**Phosphate acetyltransferase (pta), Bacillus subtilis**

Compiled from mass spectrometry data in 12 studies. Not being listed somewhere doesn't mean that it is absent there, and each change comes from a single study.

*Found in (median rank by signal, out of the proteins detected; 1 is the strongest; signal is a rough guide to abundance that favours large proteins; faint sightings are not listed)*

spores and germinating cells [no. 68 of 1500 (1 study)]
cultured cells [no. 87 of 1700 (7 studies, 31 to 260)]
pellicle biofilm [no. 110 of 2500 (1 study)]
spores [no. 79 of 1300 (1 study)]

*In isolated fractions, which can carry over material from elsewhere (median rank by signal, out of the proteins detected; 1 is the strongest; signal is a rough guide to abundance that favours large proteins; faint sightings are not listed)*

cultured cells, soluble fraction [no. 15 of 1700 (1 study)]
cultured cells, cytosol [no. 78 of 930 (2 studies, 52 to 100)]

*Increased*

3% ethanol (60 min) vs untreated — Bacillus subtilis PY79 wild-type cells — 1.6x (n=3)
30 min at 54 °C vs before heat shock, ymcA deletion — Bacillus subtilis cultures grown in LB medium at 37 °C — 1.9x (n=3)
60 min at 54 °C vs before heat shock, ymcA deletion — Bacillus subtilis cultures grown in LB medium at 37 °C — 1.9x (n=3)

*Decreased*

ymcA deletion vs wild type, before heat shock — Bacillus subtilis cultures grown in LB medium at 37 °C — 2.2x (n=3)
transition phase vs late exponential phase, wild type — Bacillus subtilis 168 cells grown in LB — 1.6x (n=4)